Title: Zbtb43 (Zinc finger and BTB domain-containing protein 43) in Mus musculus

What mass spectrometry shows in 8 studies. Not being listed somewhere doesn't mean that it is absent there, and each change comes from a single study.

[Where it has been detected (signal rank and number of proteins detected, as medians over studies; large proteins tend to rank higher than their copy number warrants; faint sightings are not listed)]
* embryonic stem cells — rank 3200 of 5000 (3 studies, 3000 to 3300)

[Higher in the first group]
* sorted male germ cells from mouse testis; early diplotene vs late pachytene spermatocytes: 3.3-fold (n=3)

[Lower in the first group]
* splenic follicular B cells from mice, sorted and activated in culture with anti-IgM and IL-4 for 24 h; Myc knockout vs control: 1.5-fold (n=3)
* sorted male germ cells from mouse testis; zygotene vs leptotene spermatocytes: quantified only in Leptotene (n=3)

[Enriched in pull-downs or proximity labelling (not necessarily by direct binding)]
* immunoprecipitations from nuclear extracts of mouse E14 embryonic stem cells; anti-SUZ12 IP vs IgG control IP: quantified only in SUZ12 WT (n=3)
* immunoprecipitations from nuclear extracts of mouse E14 embryonic stem cells; anti-JARID2 IP vs IgG control IP: quantified only in JARID2 WT (n=3)

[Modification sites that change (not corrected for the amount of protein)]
* S142 phosphorylation (Q9DAI4): mouse embryonic stem cells (E14TG2a) differentiated towards epiblast-like cells; 72 h of epiblast-like cell induction vs untreated: quantified only in 0 min (n=4)
* S222 phosphorylation (Q9DAI4): ULK1/ULK2 double knockout mouse embryonic fibroblasts; HBSS starvation (1 h) vs fed DMEM, in ULK1-re-expressing cells: 3.2-fold higher (n=5)